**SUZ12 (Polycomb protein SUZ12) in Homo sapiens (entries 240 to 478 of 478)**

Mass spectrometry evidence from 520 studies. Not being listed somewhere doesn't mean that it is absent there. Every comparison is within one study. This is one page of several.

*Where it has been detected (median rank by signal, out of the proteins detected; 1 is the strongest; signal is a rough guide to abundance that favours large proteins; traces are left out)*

  pluripotent stem cells	#3500 of 5600 (1 study)
  RCC4 cells	#3700 of 6300 (1 study)
  low-grade serous ovarian carcinoma cell lines	#3400 of 5500 (1 study)
  A549 cells (Homo sapiens with Influenza B virus)	#3400 of 5300 (1 study)
  A549 cells (Homo sapiens with Influenza A virus)	#3900 of 7100 (4 studies, 2800 to 5200)
  A673 cells	#3700 of 6300 (1 study)
  LM3 cells	#3400 of 5300 (1 study)
  OVCAR-3 cells	#4300 of 8700 (2 studies, 4100 to 4600)
  peripheral blood mononuclear cells	#3500 of 5700 (2 studies, 2800 to 4300)
  EBC-1 cells	#3900 of 7100 (1 study)
  T24 cells	#4100 of 7700 (2 studies, 3500 to 4800)
  naive T cells	#3500 of 5400 (1 study)
  NCI-H2030 cells	#4200 of 7900 (1 study)
  Panc-1 cells	#3800 of 6600 (5 studies, 2300 to 4200)
  mesangial cells	#3900 of 6800 (1 study)
  cultured breast cell line	#4000 of 6900 (1 study)
  HPAC cells	#3700 of 6100 (1 study)
  A549-hACE2 cells (Homo sapiens with Severe acute respiratory syndrome coronavirus 2)	#3900 of 6700 (1 study)
  Ewing sarcoma xenograft tumors (Homo sapiens with Mus musculus)	#3600 of 5600 (1 study)
  iPSC-derived neuronal cells	#4200 of 7600 (1 study)
  dermal microvascular endothelial cells	#3900 of 6700 (2 studies, 3400 to 4400)
  HEL cells	#3500 of 5500 (1 study)
  MelJuSo cells	#3900 of 6700 (1 study)
  AC16 cells	#3900 of 6500 (2 studies, 3800 to 4000)
  KYSE-270 cells	#4400 of 8300 (1 study)
  A431 cells	#4300 of 8000 (2 studies, 3900 to 4800)
  A549-hACE2 cells	#4000 of 6700 (1 study)
  leukemic stem/progenitor cells	#4300 of 7800 (1 study)
  MCF7 cells	#4200 of 7200 (11 studies, middle half 4000 to 4300)
  BT-474 cells	#3800 of 5800 (4 studies, 2400 to 4400)
  HFF-1 cells (Homo sapiens with Human betaherpesvirus 5)	#3500 of 5100 (1 study)
  cerebral organoids	#4300 of 7700 (2 studies, 3900 to 4800)
  MCF7 and T47D cells	#4300 of 7400 (1 study)
  PC-3 cells	#4300 of 7500 (3 studies, 3900 to 5300)
  OV81.2 cells	#4300 of 7200 (1 study)
  A549-ACE2 cells (Homo sapiens with Severe acute respiratory syndrome-related coronavirus)	#3800 of 5700 (1 study)
  PSN1 cells	#4800 of 8900 (1 study)
  soleus muscle	#3900 of 5800 (1 study)
  SK-MEL-2 cells	#4100 of 6600 (1 study)
  KM12SM cells	#4200 of 6700 (1 study)
  LNCaP cells	#4500 of 7800 (2 studies, 4400 to 4600)
  SK-BR-3 cells	#3800 of 5600 (1 study)
  SW1463 cells	#4700 of 8600 (1 study)
  T cells	#3800 of 5400 (1 study)
  SW620 cells	#4200 of 6800 (3 studies, 3900 to 4500)
  hepatic stellate cells	#4100 of 6400 (1 study)
  telencephalic organoids	#4000 of 5900 (1 study)
  OECM-1 cells	#4200 of 6700 (1 study)
  LS1034 cells	#4600 of 7900 (1 study)
  foreskin fibroblasts	#4500 of 7200 (1 study)
  giant cell tumor of bone cells	#4500 of 7000 (1 study)
  SKOV3-IP1 cells	#4300 of 6300 (1 study)
  SW1990 cells	#4500 of 7000 (1 study)
  PEO1 cells	#4300 of 6300 (1 study)
  KM12C cells	#4500 of 6800 (1 study)
  BT-20 cells	#4900 of 8100 (1 study)
  mesenchymal stem cells	#4600 of 7200 (2 studies, 4500 to 4800)
  BJ-5ta cells	#4400 of 6400 (1 study)
  liver sinusoidal endothelial cells	#4600 of 6800 (1 study)
  LPS141 cells	#5100 of 8200 (1 study)
  WM239A cells	#4800 of 7200 (1 study)
  osteosarcoma cells	#4800 of 7100 (1 study)
  fibroblasts (Homo sapiens with Murine respirovirus)	#4900 of 7300 (1 study)
  HFFF2 cells	#4700 of 6700 (1 study)
  ARPE-19 cells	#5200 of 8300 (1 study)
  iPSC-derived dopaminergic neurons	#5400 of 8800 (1 study)
  placenta barrier model	#4900 of 7200 (1 study)
  induced neurons	#5200 of 7600 (3 studies, 3800 to 5900)
  A-498 cells	#5200 of 7400 (1 study)
  colon organoids	#5200 of 7500 (1 study)
  brain endothelial cells	#5600 of 8500 (1 study)
  iPSC-derived macrophages	#5900 of 9100 (1 study)
  kidney endothelial cells	#5900 of 8500 (1 study)
  aortic endothelial cells	#6000 of 8600 (1 study)

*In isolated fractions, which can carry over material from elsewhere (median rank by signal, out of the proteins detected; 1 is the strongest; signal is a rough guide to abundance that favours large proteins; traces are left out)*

  RPE1 cells, chromatin	#680 of 4600 (1 study)
  KBM-7 cells, chromatin	#710 of 3200 (1 study)
  HEK293 cells, chromatin	#880 of 4500 (1 study)
  Huh7 cells, nucleus	#870 of 4200 (1 study)
  U2OS cells, chromatin	#850 of 3600 (2 studies, 830 to 870)
  HEK293 cells, Sarkosyl-soluble fraction	#940 of 3300 (1 study)
  fibroblasts, nucleus	#1500 of 6600 (1 study)
  fibroblasts, nucleus (Homo sapiens with Murine respirovirus)	#1500 of 6600 (1 study)
  HEK293F cells, nucleus	#1400 of 5100 (1 study)

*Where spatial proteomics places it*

  chromatin	U2OS cells, THP-1 cells, CFBE41o- cells
  nucleus	NCI-H1568 cells, NCI-H1975 cells, HEK293 cells, SGBS preadipocytes, iNeurons

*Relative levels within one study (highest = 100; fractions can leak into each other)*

  CAL-51 cells 100, HCC38 cells 81, SUM149PT cells 78, BT-20 cells 69, down to HCC1419 cells 53
  induced pluripotent stem cells 100, embryoid bodies 85, foreskin fibroblasts 42
  NB4 cells 100, RS4;11 cells 98, THP-1 cells 91, HL-60 cells 77, down to KG-1a cells 38
  COR-L24 cells 100, SU.86.86 cells 73, TT cells 47, KYSE-270 cells 36
  induced pluripotent stem cells 100, HUVEC 14, iPSC-derived endothelial cells 9
  Jurkat cells 100, HEK293T cells 67, CAL-33 cells 45, SK-N-AS cells 21
  HCT116 cells 100, HEK293T cells 90, RPE1 cells 64, U2OS cells 56
  HLF cells 100, HLE cells 88, HuH-1 cells 76, Huh7 cells 67, down to SNU-387 cells 24
  K562 cells 100, Jurkat cells 99, NCI-H1975 cells 65, A431 cells 62, down to MCF7 cells 30
  AsPC-1 cells 100, MIA PaCa-2 cells 83, PANC-1 cells 66, HPAC cells 58, down to SW1990 cells 36
  HLF cells 100, HLE cells 89, HuH-1 cells 77, Huh7 cells 68, down to SNU-387 cells 24
  fractions of neural stem cells: nucleus 100, whole 20, cytosol 13

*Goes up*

  EBV infection (4 days) vs uninfected, in primary B cells isolated from human peripheral blood and cultured: 1.7× (n=3)
  EBV infection (7 days) vs uninfected, in primary B cells isolated from human peripheral blood and cultured: 1.5× (n=3)
  EBV infection (14 days) vs uninfected, in primary B cells isolated from human peripheral blood and cultured: 1.3× (n=3)
  MLN4924 vs DMSO in complete medium, in human HEK293T cells: 1.7× (n=4)
  HCMV infection (72 h) vs mock, in wild-type cells, in human HFF-1 foreskin fibroblasts: 1.9× (n=4)
  HCMV infection (48 h) vs mock, in ZAP knockout cells, in human HFF-1 foreskin fibroblasts: 2× (n=4)
  50 µM mitragynine (24 h) vs DMSO vehicle, in human HT-29 colorectal adenocarcinoma cells: 2× (n=5)
  iPSC 201B7 vs parental dermal fibroblasts, in human induced pluripotent stem cells 201B7 vs human dermal fibroblasts HDF1388 in culture: 4.6× (n=3)
  day 7 of neuronal differentiation vs undifferentiated iPSCs, in human KOLF2.1J iPSCs differentiated into neurons in culture: 1.7× (n=5)
  large cell neuroendocrine carcinoma vs adenocarcinoma, in early-stage non-small cell lung cancer tumours: 1.9× (n=10)
  12 h after enzymatic dissociation vs undissociated monolayer, in human induced pluripotent stem cell-derived retinal pigment epithelium monolayers: 1.3× (n=3)
  48 h after enzymatic dissociation vs undissociated monolayer, in human induced pluripotent stem cell-derived retinal pigment epithelium monolayers: 1.7× (n=3)
  500 nM decitabine vs untreated, in human SKOV3-IP1 ovarian cancer cells: 2.5× (n=3)

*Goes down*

  6 Gy irradiation (48 h) vs untreated, in PBRM1 knockout cells, in human 1BR3-hTERT immortalized fibroblasts: 1.9× (n=2)
  PeS-9 (4 µM, 48 h) vs DMSO vehicle, in human 22Rv1 prostate cancer cells: 1.8× (n=3)
  vemurafenib (24 h) vs untreated, in human A375 melanoma cells: 1.5× (n=3)
  bleomycin (60 ug/mL, 72 h) vs DMSO control, in human A549 lung adenocarcinoma cells: 2× (n=5)
  dexamethasone (1 µM, 48 h) vs untreated, in human A549 lung adenocarcinoma cells: 2.6× (n=4)
  doxycycline-induced EWSR1-FLI1 knockdown vs untreated, in human A673 Ewing sarcoma cells with doxycycline-inducible EWSR1-FLI1 shRNA: 1.6× (n=3)
  day 43 vs day 0 of differentiation, in human cerebral organoids derived from stem cells: 1.4× (n=4)
  day 70 vs day 0 of differentiation, in human cerebral organoids derived from stem cells: 1.7× (n=4)
  day 120 vs day 0 of differentiation, in human cerebral organoids derived from stem cells: 2.1× (n=4)
  cortical organoids (IDMA medium) vs undifferentiated iPSCs, in 10-week cortical organoids differentiated from human induced pluripotent stem cells vs human induced pluripotent stem cells (UCLiOO017-A-1 line): 7.4× (n=3)
  cortical organoids (BrainPhys medium) vs undifferentiated iPSCs, in 10-week cortical organoids differentiated from human induced pluripotent stem cells vs human induced pluripotent stem cells (UCLiOO017-A-1 line): 6.9× (n=3)
  LIN28B siRNA vs non-targeting control siRNA, in human Daoy medulloblastoma cells: 1.7× (n=3)
  embryoid body differentiation vs undifferentiated stem cells, in embryoid bodies differentiated from human H9 embryonic stem cells vs human H9 embryonic stem cells: 1.3× (n=3)
  embryoid body differentiation vs undifferentiated stem cells, in embryoid bodies differentiated from human HS980 embryonic stem cells vs human HS980 embryonic stem cells: 1.3× (n=3)
  doxycycline-induced EWSR1-FLI1 knockdown vs untreated, in human EW-1 Ewing sarcoma cells with doxycycline-inducible EWSR1-FLI1 shRNA: 1.5× (n=3)
  TGFB1 (10 ng/mL, 48 h) vs untreated, in human HCCLM3 hepatocellular carcinoma cells: 1.7× (n=3)
  auxin-induced UPF1 depletion (24 h) vs DMSO, in human HCT116 cells with auxin-inducible degron-tagged UPF1: 1.5× (n=4)
  PHD2 and GSTP1 double knockout vs control, in human HT29 colorectal cancer cells: 1.7× (n=3)
  Zika virus infection vs mock, in empty-vector control cells, in human Huh7.5 hepatoma cells transduced with lentivirus: 2.1× (n=4)
  dengue virus 2 infection vs mock, in empty-vector control cells, in human Huh7.5 hepatoma cells transduced with lentivirus: 2.2× (n=5)
  replicative senescent vs proliferative, in NP-40-insoluble fraction of human IMR90 lung fibroblasts: 1.9× (n=4)
  replicative senescent vs proliferative, both ATP-supplemented, in NP-40-insoluble fraction of human IMR90 lung fibroblasts: 1.9× (n=4)
  replicative senescent vs proliferative, in NP-40-soluble fraction of human IMR90 lung fibroblasts: 2× (n=4)
  replicative senescent vs proliferative, both ATP-supplemented, in NP-40-soluble fraction of human IMR90 lung fibroblasts: 2.1× (n=4)
  replicative senescent vs proliferative, in total lysate of human IMR90 lung fibroblasts: 1.8× (n=4)
  Inflachromene (5 days) vs untreated, in proliferative early-passage human IMR90 lung fibroblasts: 3.1× (n=3)
  serum starvation (0.01% FBS, 1 day) vs complete medium, in proliferative early-passage human IMR90 lung fibroblasts: 2.5× (n=3)
  replicative senescence vs proliferative cells, in human IMR90 lung fibroblasts: 1.7× (n=4)
  induced hepatocytes vs iPSCs, both control, in induced hepatocytes differentiated from human iPSCs in culture vs human induced pluripotent stem cells: 3.2× (n=5)
  Ngn2-induced neurons (18 days) vs hiPSCs, in human hiPSC-derived Ngn2-induced neurons vs human hiPSCs: 2.5× (n=2)
  day 6 vs day 0 of neuronal differentiation, in H9 human embryonic stem cells differentiating into induced neurons by NGN2 induction: 1.4× (n=2)
  day 8 vs day 0 of neuronal differentiation, in H9 human embryonic stem cells differentiating into induced neurons by NGN2 induction: 1.4× (n=2)
  day 10 vs day 0 of neuronal differentiation, in H9 human embryonic stem cells differentiating into induced neurons by NGN2 induction: 1.6× (n=2)
  day 12 vs day 0 of neuronal differentiation, in H9 human embryonic stem cells differentiating into induced neurons by NGN2 induction: 1.5× (n=2)
  day 7 of neuronal induction vs undifferentiated iPSCs, in human iPSC-derived cells carrying doxycycline-inducible NGN2, cultured feeder-free: 2.6× (n=3)
  day 14 of neuronal induction vs undifferentiated iPSCs, in human iPSC-derived cells carrying doxycycline-inducible NGN2, cultured feeder-free: 2.5× (n=3)
  day 60 vs day 5 of maturation, wild type, in human iPSC-derived cardiomyocytes: 3.8× (n=3)
  day 60 vs day 5 of maturation, cTnC D65A mutant, in human iPSC-derived cardiomyocytes: 4.5× (n=3)
  iPSC-derived endothelial cells (day 21) vs undifferentiated iPSCs, in human iPSC-derived endothelial cells vs human induced pluripotent stem cells: 7.8× (n=3)
  day 17 of differentiation vs day 0, in human induced pluripotent stem cells differentiated into keratinocytes in culture: 2× (n=5)
  day 10 of neuronal differentiation vs undifferentiated iPSCs, in human KOLF2.1J iPSCs differentiated into neurons in culture: 1.8× (n=5)
  day 14 of neuronal differentiation vs undifferentiated iPSCs, in human KOLF2.1J iPSCs differentiated into neurons in culture: 1.8× (n=5)
  day 21 of neuronal differentiation vs undifferentiated iPSCs, in human KOLF2.1J iPSCs differentiated into neurons in culture: 2.1× (n=5)
  day 28 of neuronal differentiation vs undifferentiated iPSCs, in human KOLF2.1J iPSCs differentiated into neurons in culture: 2.2× (n=5)
  day 13 of differentiation vs day 0 iPSCs, in human Ff-I01 iPSCs differentiated into hepatocyte-like cells in 2D culture: 1.7× (n=3)
  day 17 of differentiation vs day 0 iPSCs, in human Ff-I01 iPSCs differentiated into hepatocyte-like cells in 2D culture: 2.7× (n=2)
  day 21 of differentiation vs day 0 iPSCs, in human Ff-I01 iPSCs differentiated into hepatocyte-like cells in 2D culture: 2.8× (n=3)
  imatinib-resistant ImR vs parental K562, both drug-free, in human K562 chronic myeloid leukemia cells and their imatinib-resistant derivative ImR: 1.4× (n=4)
  differentiation day 1 (24 h) vs proliferating myoblasts (day -1), in immortalized human KM155C25 skeletal muscle satellite cells: 1.6× (n=3)
  differentiation day 2 (48 h) vs proliferating myoblasts (day -1), in immortalized human KM155C25 skeletal muscle satellite cells: 1.5× (n=3)
  differentiation day 3 (72 h) vs proliferating myoblasts (day -1), in immortalized human KM155C25 skeletal muscle satellite cells: 1.7× (n=3)
  differentiation day 4 (96 h) vs proliferating myoblasts (day -1), in immortalized human KM155C25 skeletal muscle satellite cells: 1.7× (n=3)
  10 nM R1881 vs ethanol vehicle, in human LNCaP cells grown in charcoal-stripped serum medium: 1.9× (n=3)
  compound T (48 h) vs DMSO, in human LNCaP cells: 1.5× (n=3)
  palbociclib (7 days) vs DMSO, in serum-containing medium, in human MDA-MB-231 breast cancer cells: 2.4× (n=2)
  palbociclib (7 days) vs DMSO, serum-free medium for the last 24 h, in human MDA-MB-231 breast cancer cells: 2.2× (n=3)
  radioresistant vs parental (radiosensitive), in human MDA-MB-231 triple-negative breast cancer cells: 2.2× (n=3)
  palbociclib (24 h) vs DMSO, in human MM.1S multiple myeloma cells: 1.4× (n=2)
  YKL-06-102 (24 h) vs DMSO, in human MM.1S multiple myeloma cells: 1.4× (n=2)
  day 120 vs day 40 in hSYN1::dTomato+ neurons, in hSYN1::dTomato-positive cells FACS-sorted from telencephalic organoids grown from human H9 dual reporter stem cells: 1.3× (n=3)
  doxycycline-induced CDS2 knockout vs DMSO vehicle, in human OMM2.5 uveal melanoma cells expressing Cas9 with a doxycycline-inducible CDS2 sgRNA: 1.6× (n=3)
  RMC-7977 (168 h) vs DMSO, in human PANC-1 pancreatic cancer cells: 1.8× (n=3)
  compound T (48 h) vs DMSO, in human PC3 cells: 1.6× (n=3)
  day 3 vs day 0 of neuronal induction, 2D culture, in human ReNcell neural stem cells differentiated into neurons: 2× (n=2)
  day 8 vs day 0 of neuronal induction, 2D culture, in human ReNcell neural stem cells differentiated into neurons: 2.8× (n=2)
  day 18 vs day 0 of neuronal induction, 2D culture, in human ReNcell neural stem cells differentiated into neurons: 2.7× (n=2)
  day 3 vs day 0 of neuronal induction, 3D culture, in human ReNcell neural stem cells differentiated into neurons: 1.6× (n=2)
  day 8 vs day 0 of neuronal induction, 3D culture, in human ReNcell neural stem cells differentiated into neurons: 1.4× (n=2)
  10 µM TCBPS vs DMSO (8 days), in in vitro differentiated human SGBS adipocytes: 1.9× (n=4)
  FT671 vs DMSO, undifferentiated, in human SH-SY5Y neuroblastoma cells: 2.2× (n=3)
  3% FBS vs 10% FBS, both with retinoic acid for 6 days, in human SH-SY5Y neuroblastoma cells: quantified only in high RA d6 (n=3)
  differentiation for 10 days vs undifferentiated, wild type, in human SH-SY5Y neuroblastoma cells: 2.9× (n=3)
  3D culture vs 2D culture, in human SK-HEP-1 hepatocellular carcinoma cells: 1.5× (n=4)
  hypoxia vs normoxia, both at pH 6.4, in human SW1222 colorectal cancer cells: 1.6× (n=3)
  acidic pH 6.4 vs pH 7.4, both in hypoxia, in human SW1222 colorectal cancer cells: 1.5× (n=3)
  PMA-differentiated M0 macrophages vs undifferentiated THP-1 monocytes, in PMA-differentiated human THP-1 macrophages vs human THP-1 cells: 2.2× (n=3)
  TA shRNA knockdown vs no knockdown, both with doxycycline for 9 days, in human WaGa Merkel cell carcinoma cells: 1.5× (n=3)
  aging vs control, in human WI-38 fibroblast cells: 2.9×

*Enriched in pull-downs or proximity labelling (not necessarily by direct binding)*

  SpCas9-Flag pull-down vs negative control pull-down, in anti-FLAG pull-downs from human DU145 cells: 2.1× (n=3)
  EED pull-down vs IgG control, cycling cells, in anti-EED pull-downs from human fibroblasts vs anti-IgG pull-downs from human fibroblasts: 2400× (n=3)
  EZH1 pull-down vs IgG control, cycling cells, in anti-EZH1 pull-downs from human fibroblasts vs anti-IgG pull-downs from human fibroblasts: 1500× (n=3)
  EZH1 pull-down vs IgG control, quiescent cells, in anti-EZH1 pull-downs from human fibroblasts vs anti-IgG pull-downs from human fibroblasts: 3200× (n=3)
  RPAP3 BioID vs EGFP BioID, starvation, in streptavidin pull-downs of BioID-labelled proteins from human Flp-In T-REx 293 cells: 2.2× (n=3)
  EPOP wild-type pull-down vs GFP alone, in anti-FLAG pull-downs from human HEK293 cells stably expressing FLAG-HA-EPOP vs anti-FLAG pull-downs from human HEK293 cells stably expressing FLAG-HA-GFP: 38× (n=4)
  EPOP L40A pull-down vs GFP alone, in anti-FLAG pull-downs from human HEK293 cells stably expressing FLAG-HA-EPOP vs anti-FLAG pull-downs from human HEK293 cells stably expressing FLAG-HA-GFP: 25× (n=4)
  H1.2 pull-down vs empty beads, in Strep-Tactin pull-downs from human HEK293T cell lysate: 13× (n=3)
  H1.2 pull-down vs beads only, in Strep-tag pull-downs from human HEK293T cell lysate with recombinant H1.2 bait vs Strep-tag pull-downs from human HEK293T cell lysate with no bait protein: quantified only in H1.2 wild-type (n=3)
  TurboID-FOXD1 pull-down vs TurboID alone, in streptavidin pull-downs from human 293T cells expressing TurboID: 7.7× (n=3)
  nucleosome pull-down vs empty beads, in streptavidin-bead pull-downs from human HEK293T cell lysate: 10× (n=3)
  chromatosome (unmodified H1.2) pull-down vs empty beads, in streptavidin-bead pull-downs from human HEK293T cell lysate: 9.9× (n=3)
  TTP zinc-finger mutant-APEX2 pull-down vs GFP-APEX2 control, in streptavidin pull-downs of APEX2-labelled proteins from doxycycline-induced human HEK293T cells expressing APEX2 fusion constructs: 2.5× (n=3)
  FLAG-STREP-Elongin-C/MYC-Elongin-B pull-down vs FLAG-STREP empty vector pull-down, in anti-FLAG/STREP affinity purifications from human HEK293T cells: quantified only in Elongin-C bait (n=3)
  anti-EZH2 pull-down vs IgG control, in immunoprecipitates from human IGR37 melanoma cells: quantified only in EZH2 IP (n=3)
  StcE E447D pull-down vs unenriched lysate, in StcE E447D mucin pull-downs from human K562 leukemia cell lysate vs human K562 leukemia cell lysate: 8× (n=3)
  anti-EZH2 pull-down vs IgG control, in immunoprecipitates from human LM MEL45 melanoma cells: quantified only in EZH2 IP (n=3)
  EZH2 ProtA-TurboID vs IgG control, after DMSO, in human NCI-H69 small cell lung cancer cells: 45× (n=3)
  Flag-EZH2 pull-down vs untagged control, wild-type cells, in anti-FLAG pull-downs from nuclear extracts of human U2OS cells: quantified only in EZH2-Flag WT (n=3)
  H3K9me3-targeted ProtA-Turbo vs IgG-targeted control, in streptavidin pull-downs after antibody-targeted ProtA-Turbo biotinylation in human U937 cells: 3.7× (n=3)

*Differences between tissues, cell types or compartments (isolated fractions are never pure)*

  cancer-associated fibroblasts vs cancer cell lines, in Homo sapiens: 2.3× lower (n=3)
  nucleus vs cytosol, resting cells, in Homo sapiens CD4+ T cells: 7.3× higher (n=3)
  nucleus vs cytoplasm in mock-infected cells, in Homo sapiens cultured cells: 88× higher (n=4)
  fibroblasts vs iPSCs, in Homo sapiens: 2.4× lower (n=3)
  foreskin fibroblasts vs H9 embryonic stem cells, in Homo sapiens: 1.7× lower (n=3)
  foreskin fibroblasts vs HS980 embryonic stem cells, in Homo sapiens: 1.6× lower (n=3)
  nuclear fraction vs cytoplasmic fraction, in Homo sapiens HEK293F cells: 15× higher (n=4)
  HT-29 cells vs iPSCs, in Homo sapiens: 1.4× higher (n=3)
  HUVECs vs iPSCs, in Homo sapiens: 6.3× lower (n=3)
  nucleus vs whole cell input, in human neural stem cells: 4.2× higher (n=4)
  nucleus vs cytosol, in human neural stem cells: 7.6× higher (n=4)
  RKO cells vs iPSCs, in Homo sapiens: 1.4× higher (n=3)

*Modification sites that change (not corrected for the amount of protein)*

  K5 acetylation (Q15022): MS-275 (3 µM, 24 h) vs untreated, in human HAP1 cells: 1.3× higher (n=3)
  K732 acetylation (Q15022): MS-275 (3 µM, 24 h) vs untreated, in human HAP1 cells: 1.7× higher (n=3)
  S175 phosphorylation (Q15022): 10% serum (10 min) vs untreated, in human DLD-1 cells: 21× higher (n=4)
  S175 phosphorylation (Q15022): additional 10% serum (10 min) vs untreated, in human SU-DHL-4 cells: 83× higher (n=4)
  S20 phosphorylation (Q15022): additional 10% serum (10 min) vs untreated, in human SU-DHL-4 cells: 26× lower (n=4)
  S541 phosphorylation (Q15022): DYRK1A(WT)-SFB overexpression vs parental, in human RPE-1 retinal pigment epithelial cells: 2× lower (n=4)
  S541 phosphorylation (Q15022): kinase-dead DYRK1A(K188R)-SFB vs wild-type DYRK1A-SFB overexpression, in human RPE-1 retinal pigment epithelial cells: 1.7× higher (n=4)
  S546 phosphorylation (Q15022): activation for 15 min vs unstimulated, in human Jurkat T cells: 4.6× higher (n=3)
  S546 phosphorylation (Q15022): activation for 6 h vs unstimulated, in human Jurkat T cells: 4.9× higher (n=3)
  S546 phosphorylation (Q15022): activation for 18 h vs unstimulated, in human Jurkat T cells: 6.9× higher (n=3)
  S546 phosphorylation (Q15022): DYRK1B-SFB overexpression (doxycycline, 36 h) vs DYRK1B control line, in human RPE1 epithelial cells: 1.3× lower (n=2)
  S546 phosphorylation (Q15022): DYRK1A(WT)-SFB overexpression vs parental, in human RPE-1 retinal pigment epithelial cells: 1.6× lower (n=4)
  S546 phosphorylation (Q15022): kinase-dead DYRK1A(K188R)-SFB vs wild-type DYRK1A-SFB overexpression, in human RPE-1 retinal pigment epithelial cells: 1.5× higher (n=4)
  S546 phosphorylation (Q15022): LB-100 (4 µM, 12 h) vs untreated, in human SW-480 colorectal adenocarcinoma cells: 2.1× lower (n=4)
  S546 phosphorylation (Q15022): lipid-tethered Siglec-9 glycopolypeptide vs vehicle, both with LPS for 5 min, in CMAS knockout THP-1 macrophages stimulated with LPS: 1.3× lower (n=3)
  S558 phosphorylation (Q15022): MRTX1257 (72 h) vs DMSO, in human NCI-H358 lung cancer cells: 2.6× lower (n=4)
  S583 phosphorylation (Q15022): LB-100 (4 µM, 12 h) vs untreated, in human SW-480 colorectal adenocarcinoma cells: 2.1× lower (n=4)
  T418 phosphorylation (Q15022): 30 min anti-IgM stimulation vs unstimulated, both with DMSO solvent, in human BL-2 Burkitt lymphoma cells: 2× lower (n=2)
  T418 phosphorylation (Q15022): MRTX1257 (24 h) vs DMSO, in human MIA PaCa-2 pancreatic cancer cells: 2.3× lower (n=4)